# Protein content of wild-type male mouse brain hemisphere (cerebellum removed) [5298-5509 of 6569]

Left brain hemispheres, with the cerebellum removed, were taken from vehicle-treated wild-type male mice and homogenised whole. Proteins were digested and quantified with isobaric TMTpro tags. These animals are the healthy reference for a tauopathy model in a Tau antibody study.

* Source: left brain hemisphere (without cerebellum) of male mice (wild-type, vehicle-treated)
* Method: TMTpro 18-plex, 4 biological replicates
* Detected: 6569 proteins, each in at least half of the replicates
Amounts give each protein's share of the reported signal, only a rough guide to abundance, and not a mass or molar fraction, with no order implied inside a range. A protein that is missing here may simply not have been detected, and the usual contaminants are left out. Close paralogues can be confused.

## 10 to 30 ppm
* 1700025G04Rik (Uncharacterized protein C1orf21 homolog)
* Abca9 (ATP-binding cassette sub-family A member 9)
* Abcc4 (ATP-binding cassette sub-family C member 4)
* Abhd17c (Alpha/beta hydrolase domain-containing protein 17C)
* Ace2 (Angiotensin-converting enzyme 2)
* Acy3 (N-acyl-aromatic-L-amino acid amidohydrolase (carboxylate-forming))
* Adgra1 (Adhesion G protein-coupled receptor A1)
* Aif1l (Allograft inflammatory factor 1-like)
* Alg5 (Dolichyl-phosphate beta-glucosyltransferase)
* Amot (Angiomotin)
* Anapc7 (Anaphase-promoting complex subunit 7)
* Ap4e1 (AP-4 complex subunit epsilon-1)
* Apc2 (Adenomatous polyposis coli protein 2)
* Arap2 (Arf-GAP with Rho-GAP domain, ANK repeat and PH domain-containing protein 2)
* Arnt2/Arnt (Aryl hydrocarbon receptor nuclear translocator 2)
* Atg12 (Ubiquitin-like protein ATG12)
* Atg2a (Autophagy-related protein 2 homolog A)
* Baalc (Brain and acute leukemia cytoplasmic protein)
* Bbs2 (BBSome complex member BBS2)
* Bbs4 (BBSome complex member BBS4)
* Brix1 (Ribosome biogenesis protein BRX1 homolog)
* Casz1 (Zinc finger protein castor homolog 1)
* Ccnyl1 (Cyclin-Y-like protein 1)
* Celf6 (CUGBP Elav-like family member 6)
* Celsr2 (Cadherin EGF LAG seven-pass G-type receptor 2)
* Chdh (Choline dehydrogenase, mitochondrial)
* Chrm1 (Muscarinic acetylcholine receptor M1)
* Ciao1 (Probable cytosolic iron-sulfur protein assembly protein CIAO1)
* Clcn7 (H(+)/Cl(-) exchange transporter 7)
* Cldn10 (Claudin-10)
* Clmp (CXADR-like membrane protein)
* Cnot11 (CCR4-NOT transcription complex subunit 11)
* Cog5 (Conserved oligomeric Golgi complex subunit 5)
* Commd5 (COMM domain-containing protein 5)
* Cox17 (Cytochrome c oxidase copper chaperone)
* Csmd1 (CUB and sushi domain-containing protein 1)
* Ctnna3 (Catenin alpha-3)
* Cttnbp2nl (CTTNBP2 N-terminal-like protein)
* Cwc27 (Spliceosome-associated protein CWC27 homolog)
* Cwf19l1 (CWF19-like protein 1)
* Dap (Death-associated protein 1)
* Dcxr (L-xylulose reductase)
* Dhrs13 (Dehydrogenase/reductase SDR family member 13)
* Dhx57 (Putative ATP-dependent RNA helicase DHX57)
* Dis3 (Exosome complex exonuclease RRP44)
* Dock2 (Dedicator of cytokinesis protein 2)
* Dstyk (Dual serine/threonine and tyrosine protein kinase)
* Dusp23 (Dual specificity protein phosphatase 23)
* Efcab3 (EF-hand calcium binding domain 3)
* Elmod2 (ELMO domain-containing protein 2)
* Elp5 (Elongator complex protein 5)
* Enpp1 (Ectonucleotide pyrophosphatase/phosphodiesterase family member 1)
* Entpd5 (Ectonucleoside triphosphate diphosphohydrolase 5)
* Ep400 (E1A-binding protein p400)
* Evpl (Envoplakin)
* Exosc6 (Exosome complex component MTR3)
* Fam50a (Protein FAM50A)
* Fer (Tyrosine-protein kinase Fer)
* Fxyd7 (FXYD domain-containing ion transport regulator)
* Gatc (Glutamyl-tRNA(Gln) amidotransferase subunit C, mitochondrial)
* Gbp2 (Guanylate-binding protein 2)
* Gca (Grancalcin)
* Get1 (Guided entry of tail-anchored proteins factor 1)
* Glcci1 (Glucocorticoid-induced transcript 1 protein)
* Gnl3 (Guanine nucleotide-binding protein-like 3)
* Gramd1a (Protein Aster-A)
* Grb14 (Growth factor receptor-bound protein 14)
* Grcc10 (Protein C10)
* Gtf2b (Transcription initiation factor IIB)
* Gtf3c2 (General transcription factor 3C polypeptide 2)
* Gtf3c3 (General transcription factor IIIC, polypeptide 3)
* Gtf3c4 (General transcription factor 3C polypeptide 4)
* H2-D1/H2-L (H-2 class I histocompatibility antigen, D-B alpha chain)
* Hacd2 (Very-long-chain (3R)-3-hydroxyacyl-CoA dehydratase 2)
* Hdac9 (Histone deacetylase 9)
* Ift81 (Intraflagellar transport protein 81 homolog)
* Igf1r (Insulin-like growth factor 1 receptor)
* Igf2r (Cation-independent mannose-6-phosphate receptor)
* Igsf3 (Immunoglobulin superfamily member 3)
* Il6st (Interleukin-6 receptor subunit beta)
* Inpp5e (Phosphatidylinositol polyphosphate 5-phosphatase type IV)
* Inppl1 (Phosphatidylinositol 3,4,5-trisphosphate 5-phosphatase 2)
* Kbtbd3 (Kelch repeat and BTB domain-containing protein 3)
* Kdm5a (Lysine-specific demethylase 5A)
* Kif1c (Kinesin-like protein KIF1C)
* Kirrel3 (Kin of IRRE-like protein 3)
* Kmt2b (Histone-lysine N-methyltransferase 2B)
* Lamtor5 (Ragulator complex protein LAMTOR5)
* Lhfpl4 (LHFPL tetraspan subfamily member 4 protein)
* Lingo3 (Leucine-rich repeat and immunoglobulin-like domain-containing nogo receptor-interacting protein 3)
* Ly6c1/Ly6c2 (Lymphocyte antigen 6C1)
* Lynx1 (Ly-6/neurotoxin-like protein 1)
* Maea (E3 ubiquitin-protein transferase MAEA)
* Man2b1 (Lysosomal alpha-mannosidase)
* Maneal (Glycoprotein endo-alpha-1,2-mannosidase-like protein)
* Mapkapk2 (MAP kinase-activated protein kinase 2)
* Matn4 (Matrilin-4)
* Mcur1 (Mitochondrial calcium uniporter regulator 1)
* Mest (Mesoderm-specific transcript protein)
* Mief1 (Mitochondrial dynamics protein MID51)
* Mkln1 (Muskelin)
* Mpv17 (Mitochondrial inner membrane protein Mpv17)
* Mrpl14 (Large ribosomal subunit protein uL14m)
* Mrpl42 (Large ribosomal subunit protein mL42)
* Mrpl48 (Large ribosomal subunit protein mL48)
* Mrpl55 (Large ribosomal subunit protein mL55)
* Mrps21 (Small ribosomal subunit protein bS21m)
* Mtco1 (Cytochrome c oxidase subunit 1)
* Muc16 (Mucin 16)
* Myh6 (Myosin-6)
* Myof (Myoferlin)
* Napepld (N-acyl-phosphatidylethanolamine-hydrolyzing phospholipase D)
* Nat14 (Probable N-acetyltransferase 14)
* Nelfcd (Negative elongation factor D)
* Neto2 (Neuropilin and tolloid-like protein 2)
* Nol4 (Nucleolar protein 4)
* Nop2 (28S rRNA (cytosine-C(5))-methyltransferase)
* Nrsn1 (Neurensin-1)
* Nsd3 (Histone-lysine N-methyltransferase NSD3)
* Nudt17 (m7GpppN-mRNA hydrolase NUDT17)
* Olfm3 (Noelin-3)
* Palld (Palladin)
* Parg (Poly(ADP-ribose) glycohydrolase)
* Paxbp1 (PAX3- and PAX7-binding protein 1)
* Pcnt (Pericentrin)
* Pcyt1b (Choline-phosphate cytidylyltransferase B)
* Pde7b (3',5'-cyclic-AMP phosphodiesterase 7B)
* Pdlim4 (PDZ and LIM domain protein 4)
* Pdyn (Proenkephalin-B)
* Phf21a (PHD finger protein 21A)
* Pik3ca (Phosphatidylinositol 4,5-bisphosphate 3-kinase catalytic subunit alpha isoform)
* Pnkp (Bifunctional polynucleotide phosphatase/kinase)
* Ppie (Peptidyl-prolyl cis-trans isomerase E)
* Prcp (Lysosomal Pro-X carboxypeptidase)
* Pus1 (Pseudouridylate synthase 1 homolog)
* Q5EBG8 (Uncharacterized protein C1orf50 homolog)
* Rabac1 (Prenylated Rab acceptor protein 1)
* Rad21 (Double-strand-break repair protein rad21 homolog)
* Rad50 (DNA repair protein RAD50)
* Raf1 (RAF proto-oncogene serine/threonine-protein kinase)
* Rbck1 (RanBP-type and C3HC4-type zinc finger-containing protein 1)
* Rell1 (RELT-like protein 1)
* Rmc1 (Regulator of MON1-CCZ1 complex)
* Rnf34 (E3 ubiquitin-protein ligase RNF34)
* Rpgrip1 (X-linked retinitis pigmentosa GTPase regulator-interacting protein 1)
* Rprd1b (Regulation of nuclear pre-mRNA domain-containing protein 1B)
* S100a1 (Protein S100-A1)
* Scaf4 (SR-related and CTD-associated factor 4)
* Scn9a (Sodium channel protein type 9 subunit alpha)
* Sdf4 (45 kDa calcium-binding protein)
* Sdhaf4 (Succinate dehydrogenase assembly factor 4, mitochondrial)
* Serpinb8 (Serpin B8)
* Serpinc1 (Antithrombin-III)
* Sharpin (Sharpin)
* Sipa1l2 (Signal-induced proliferation-associated 1-like protein 2)
* Slc15a2 (Solute carrier family 15 member 2)
* Slc22a17 (Solute carrier family 22 member 17)
* Slc25a19 (Mitochondrial thiamine pyrophosphate carrier)
* Slc25a44 (Solute carrier family 25 member 44)
* Slc29a1 (Equilibrative nucleoside transporter 1)
* Slc30a10 (Calcium/manganese antiporter SLC30A10)
* Slc39a14 (Metal cation symporter ZIP14)
* Slc6a15 (Sodium-dependent neutral amino acid transporter B(0)AT2)
* Smarcd3 (SWI/SNF-related matrix-associated actin-dependent regulator of chromatin subfamily D member 3)
* Smpd4 (Sphingomyelin phosphodiesterase 4)
* Snrpd1 (Small nuclear ribonucleoprotein Sm D1)
* Snrpf (Small nuclear ribonucleoprotein F)
* Sntb2 (Beta-2-syntrophin)
* Ssh2 (Protein phosphatase Slingshot homolog 2)
* Syt13 (Synaptotagmin-13)
* Szt2 (KICSTOR complex protein SZT2)
* Tcaf1 (TRPM8 channel-associated factor 1)
* Tcf4 (Transcription factor 4)
* Terf2ip (Telomeric repeat-binding factor 2-interacting protein 1)
* Tfip11 (Tuftelin-interacting protein 11)
* Tha1 (L-threonine aldolase)
* Timm17a (Mitochondrial import inner membrane translocase subunit Tim17-A)
* Tlcd3b (Ceramide synthase)
* Tmem143 (Transmembrane protein 143)
* Tmem160 (Transmembrane protein 160)
* Tmem165 (Putative divalent cation/proton antiporter TMEM165)
* Tmem178a (Transmembrane protein 178A)
* Tmem229a (Transmembrane protein 229A)
* Tmem240 (Transmembrane protein 240)
* Tor1a (Torsin-1A)
* Trafd1 (TRAF-type zinc finger domain-containing protein 1)
* Trmu (Mitochondrial tRNA-specific 2-thiouridylase 1)
* Trrap (Transformation/transcription domain-associated protein)
* Ttn (Titin)
* Tubg2 (Tubulin gamma-2 chain)
* Txlng (Gamma-taxilin)
* Ube2e2 (Ubiquitin-conjugating enzyme E2 E2)
* Ubr7 (Putative E3 ubiquitin-protein ligase UBR7)
* Ulk1 (Serine/threonine-protein kinase ULK1)
* Unkl (Putative E3 ubiquitin-protein ligase UNKL)
* Uros (Uroporphyrinogen-III synthase)
* Usp20 (Ubiquitin carboxyl-terminal hydrolase 20)
* Usp48 (Ubiquitin carboxyl-terminal hydrolase 48)
* Vezt (Vezatin)
* Vps37b (Vacuolar protein sorting-associated protein 37B)
* Wac (WW domain-containing adapter protein with coiled-coil)
* Ybx3 (Y-box-binding protein 3)
* Yipf5 (Protein YIPF5)
* Zc3h6 (Zinc finger CCCH domain-containing protein 6)
* Zdhhc8 (Palmitoyltransferase ZDHHC8)
* Zfyve27 (Protrudin)
* Znf148 (Zinc finger protein 148)

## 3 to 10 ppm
* Amdhd2 (N-acetylglucosamine-6-phosphate deacetylase)
* Arhgap31 (Rho GTPase-activating protein 31)
* Gab2 (GRB2-associated-binding protein 2)
* Pes1 (Pescadillo homolog)
* Yes1 (Tyrosine-protein kinase Yes)